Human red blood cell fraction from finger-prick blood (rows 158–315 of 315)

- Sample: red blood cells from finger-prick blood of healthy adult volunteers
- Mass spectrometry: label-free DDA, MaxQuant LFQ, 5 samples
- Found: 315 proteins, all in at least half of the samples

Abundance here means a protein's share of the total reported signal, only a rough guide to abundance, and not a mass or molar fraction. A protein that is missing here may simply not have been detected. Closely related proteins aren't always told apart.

| Rank | Gene | Name | Amount (ppm) |
| --- | --- | --- | --- |
| 158 | ANXA1 | Annexin A1 | 45 |
| 159 | PTPA | Serine/threonine-protein phosphatase 2A activator | 44 |
| 160 | RANBP1 | Ran-specific GTPase-activating protein | 44 |
| 161 | PKLR | Pyruvate kinase PKLR | 43 |
| 162 | SRI | Sorcin | 43 |
| 163 | MPST | 3-mercaptopyruvate sulfurtransferase | 43 |
| 164 | FLNA | Filamin-A | 42 |
| 165 | GOT1 | Aspartate aminotransferase, cytoplasmic | 41 |
| 166 | HAGH | Hydroxyacylglutathione hydrolase, mitochondrial | 40 |
| 167 | ADD2 | Beta-adducin | 40 |
| 168 | PSMD9 | 26S proteasome non-ATPase regulatory subunit 9 | 40 |
| 169 | MIF | Macrophage migration inhibitory factor | 40 |
| 170 | CAPN1 | Calpain-1 catalytic subunit | 39 |
| 171 | TUBA1B | Tubulin alpha-1B chain | 39 |
| 172 | CCT7 | T-complex protein 1 subunit eta | 39 |
| 173 | TCP1 | T-complex protein 1 subunit alpha | 38 |
| 174 | USP5 | Ubiquitin carboxyl-terminal hydrolase 5 | 37 |
| 175 | MYH9 | Myosin-9 | 37 |
| 176 | ADSL | Adenylosuccinate lyase | 36 |
| 177 | CLTC | Clathrin heavy chain 1 | 36 |
| 178 | MPO | Myeloperoxidase | 36 |
| 179 | PCMT1 | Protein-L-isoaspartate(D-aspartate) O-methyltransferase | 35 |
| 180 | APRT | Adenine phosphoribosyltransferase | 35 |
| 181 | EIF5A | Eukaryotic translation initiation factor 5A-1 | 34 |
| 182 | GMPR | GMP reductase 1 | 34 |
| 183 | FAH | Fumarylacetoacetase | 34 |
| 184 | LTF | Lactotransferrin | 33 |
| 185 | WDR1 | WD repeat-containing protein 1 | 33 |
| 186 | UROD | Uroporphyrinogen decarboxylase | 32 |
| 187 | NAPA | Alpha-soluble NSF attachment protein | 32 |
| 188 | MPP1 | 55 kDa erythrocyte membrane protein | 32 |
| 189 | COL1A1 | Collagen alpha-1(I) chain | 31 |
| 190 | ABHD14B | Putative protein-lysine deacylase ABHD14B | 31 |
| 191 | IGLL5/IGLC1 | Immunoglobulin lambda-1 light chain | 31 |
| 192 | CBR1 | Carbonyl reductase [NADPH] 1 | 31 |
| 193 | PSMB3 | Proteasome subunit beta type-3 | 31 |
| 194 | COL1A2 | Collagen alpha-2(I) chain | 30 |
| 195 | PSMA2 | Proteasome subunit alpha type-2 | 30 |
| 196 | PPBP | Platelet basic protein | 30 |
| 197 | PSMB6 | Proteasome subunit beta type-6 | 29 |
| 198 | GCLM | Glutamate--cysteine ligase regulatory subunit | 29 |
| 199 | PAFAH1B3 | Platelet-activating factor acetylhydrolase IB subunit alpha1 | 29 |
| 200 | PSMD2 | 26S proteasome non-ATPase regulatory subunit 2 | 29 |
| 201 | TPP2 | Tripeptidyl-peptidase 2 | 29 |
| 202 | FH | Fumarate hydratase, mitochondrial | 29 |
| 203 | ARHGDIA | Rho GDP-dissociation inhibitor 1 | 29 |
| 204 | H1-2 | Histone H1.2 | 29 |
| 205 | HEBP1 | Heme-binding protein 1 | 28 |
| 206 | LTA4H | Leukotriene A-4 hydrolase | 28 |
| 207 | PSMA1 | Proteasome subunit alpha type-1 | 27 |
| 208 | PPA1 | Inorganic pyrophosphatase | 27 |
| 209 | MYL6 | Myosin light polypeptide 6 | 27 |
| 210 | PSMC6 | 26S proteasome regulatory subunit 10B | 26 |
| 211 | H1-4/H1-3 | Histone H1.4 | 26 |
| 212 | OLA1 | Obg-like ATPase 1 | 26 |
| 213 | PGLS | 6-phosphogluconolactonase | 25 |
| 214 | KPNB1 | Importin subunit beta-1 | 25 |
| 215 | ATP6V1B2/ATP6V1B1 | V-type proton ATPase subunit B, brain isoform | 25 |
| 216 | GLIPR2 | Golgi-associated plant pathogenesis-related protein 1 | 24 |
| 217 | FLOT1 | Flotillin-1 | 24 |
| 218 | NPEPPS | Puromycin-sensitive aminopeptidase | 24 |
| 219 | BLMH | Bleomycin hydrolase | 23 |
| 220 | PFKL | ATP-dependent 6-phosphofructokinase, liver type | 23 |
| 221 | TXNDC17 | Thioredoxin domain-containing protein 17 | 23 |
| 222 | NSFL1C | NSFL1 cofactor p47 | 23 |
| 223 | GPX1 | Glutathione peroxidase 1 | 22 |
| 224 | TXNL1 | Thioredoxin-like protein 1 | 21 |
| 225 | CNRIP1 | CB1 cannabinoid receptor-interacting protein 1 | 21 |
| 226 | UBE2O | (E3-independent) E2 ubiquitin-conjugating enzyme | 21 |
| 227 | ARHGDIB | Rho GDP-dissociation inhibitor 2 | 21 |
| 228 | TLN1 | Talin-1 | 21 |
| 229 | TUBB4B/TUBB4A | Tubulin beta-4B chain | 20 |
| 230 | FN3K | Fructosamine-3-kinase | 20 |
| 231 | RAC1/RAC2 | Ras-related C3 botulinum toxin substrate 1 | 20 |
| 232 | ANXA2/ANXA2P2 | Annexin A2 | 20 |
| 233 | PDCD6IP | Programmed cell death 6-interacting protein | 20 |
| 234 | FSCN1 | Fascin | 20 |
| 235 | GRHPR | Glyoxylate reductase/hydroxypyruvate reductase | 20 |
| 236 | CPPED1 | Serine/threonine-protein phosphatase CPPED1 | 19 |
| 237 | KRT10 | Keratin, type I cytoskeletal 10 | 19 |
| 238 | TAGLN | Transgelin | 18 |
| 239 | AKR1A1 | Aldo-keto reductase family 1 member A1 | 18 |
| 240 | PSMC3 | 26S proteasome regulatory subunit 6A | 18 |
| 241 | ITIH2 | Inter-alpha-trypsin inhibitor heavy chain H2 | 18 |
| 242 | CLU | Clusterin | 18 |
| 243 | PITHD1 | PITH domain-containing protein 1 | 18 |
| 244 | C6 | Complement component C6 | 17 |
| 245 | UCHL3 | Ubiquitin carboxyl-terminal hydrolase isozyme L3 | 17 |
| 246 | PSMD10 | 26S proteasome non-ATPase regulatory subunit 10 | 17 |
| 247 | SKP1 | S-phase kinase-associated protein 1 | 16 |
| 248 | CP | Ceruloplasmin | 16 |
| 249 | COPS3 | COP9 signalosome complex subunit 3 | 16 |
| 250 | YWHAQ | 14-3-3 protein theta | 16 |
| 251 | PSME2 | Proteasome activator complex subunit 2 | 16 |
| 252 | UGP2 | UTP--glucose-1-phosphate uridylyltransferase | 16 |
| 253 | PGM2 | Phosphopentomutase | 15 |
| 254 | PAFAH1B1 | Platelet-activating factor acetylhydrolase IB subunit beta | 15 |
| 255 | FERMT3 | Fermitin family homolog 3 | 14 |
| 256 | CAPNS1 | Calpain small subunit 1 | 14 |
| 257 | RNF123 | E3 ubiquitin-protein ligase RNF123 | 14 |
| 258 | OTUB1 | Ubiquitin thioesterase OTUB1 | 14 |
| 259 | CCT5 | T-complex protein 1 subunit epsilon | 14 |
| 260 | PSMC2 | 26S proteasome regulatory subunit 7 | 14 |
| 261 | Mgu | Uroporphyrinogen-III synthase | 13 |
| 262 | HSPA4 | Heat shock 70 kDa protein 4 | 13 |
| 263 | GSN | Gelsolin | 12 |
| 264 | PRPSAP2 | Phosphoribosyl pyrophosphate synthase-associated protein 2 | 11 |
| 265 | XPO7 | Exportin-7 | 11 |
| 266 | PHPT1 | 14 kDa phosphohistidine phosphatase | 11 |
| 267 | HNRNPA2B1 | Heterogeneous nuclear ribonucleoproteins A2/B1 | 10 |
| 268 | C9 | Complement component C9 | 10 |
| 269 | TMOD1 | Tropomodulin-1 | 10 |
| 270 | SFN | 14-3-3 protein sigma | 9.9 |
| 271 | PSMC4 | 26S proteasome regulatory subunit 6B | 9.9 |
| 272 | IGKV3-20 | Immunoglobulin kappa variable 3-20 | 9.7 |
| 273 | CUTA | Protein CutA | 9.7 |
| 274 | PKM | Pyruvate kinase PKM | 9.6 |
| 275 | AKR7A2/AKR7L | Aflatoxin B1 aldehyde reductase member 2 | 9.6 |
| 276 | PAICS | Bifunctional phosphoribosylaminoimidazole carboxylase/phosphoribosylaminoimidazole succinocarboxamide synthetase | 9.3 |
| 277 | RAD23B | UV excision repair protein RAD23 homolog B | 9.2 |
| 278 | APOB | Apolipoprotein B-100 | 8.1 |
| 279 | CYB5A | Cytochrome b5 | 7.8 |
| 280 | TPM1 | Tropomyosin alpha-1 chain | 7.7 |
| 281 | PSMD7 | 26S proteasome non-ATPase regulatory subunit 7 | 7.7 |
| 282 | PTMA | Prothymosin alpha | 7.6 |
| 283 | PSMD1 | 26S proteasome non-ATPase regulatory subunit 1 | 7.5 |
| 284 | KLKB1 | Plasma kallikrein | 7.4 |
| 285 | ACTN4 | Alpha-actinin-4 | 7.2 |
| 286 | IGHV3-74 | Immunoglobulin heavy variable 3-74 | 7.1 |
| 287 | SERPINA4 | Kallistatin | 7 |
| 288 | HSPA5 | Endoplasmic reticulum chaperone BiP | 6.7 |
| 289 | ARG1 | Arginase-1 | 6.3 |
| 290 | TAGLN2 | Transgelin-2 | 6.1 |
| 291 | HNRNPD/HNRNPDL | Heterogeneous nuclear ribonucleoprotein D0 | 6.1 |
| 292 | KRT9 | Keratin, type I cytoskeletal 9 | 6 |
| 293 | CAP1 | Adenylyl cyclase-associated protein 1 | 5.8 |
| 294 | CDC42 | Cell division control protein 42 homolog | 5.5 |
| 295 | COPS4 | COP9 signalosome complex subunit 4 | 5.4 |
| 296 | HSPD1 | 60 kDa heat shock protein, mitochondrial | 5.3 |
| 297 | CMBL | Carboxymethylenebutenolidase homolog | 5.2 |
| 298 | VIM | Vimentin | 5.2 |
| 299 | STX7 | Syntaxin-7 | 5.1 |
| 300 | LCP1 | Plastin-2 | 5 |
| 301 | VCL | Vinculin | 4.6 |
| 302 | ITIH3 | Inter-alpha-trypsin inhibitor heavy chain H3 | 4.4 |
| 303 | MSN | Moesin | 4.2 |
| 304 | CCT6A | T-complex protein 1 subunit zeta | 4.1 |
| 305 | F13A1 | Coagulation factor XIII A chain | 3.8 |
| 306 | SEC14L4/SEC14L6 | SEC14-like protein 4 | 3.6 |
| 307 | C5 | Complement C5 | 3.6 |
| 308 | IGHV3-15 | Immunoglobulin heavy variable 3-15 | 3.6 |
| 309 | FAS | Tumor necrosis factor receptor superfamily member 6 | 3.5 |
| 310 | TANGO2 | Transport and Golgi organization protein 2 homolog | 3.1 |
| 311 | LGALS1 | Galectin-1 | 2.9 |
| 312 | BASP1 | Brain acid soluble protein 1 | 2.8 |
| 313 | FABP5 | Fatty acid-binding protein 5 | 2.6 |
| 314 | ATP2B1/ATP2B4/ATP2B3/… | Plasma membrane calcium-transporting ATPase 1 | 2.5 |
| 315 | IGHV1-69/IGHV1-69D | Immunoglobulin heavy variable 1-69 | 1.5 |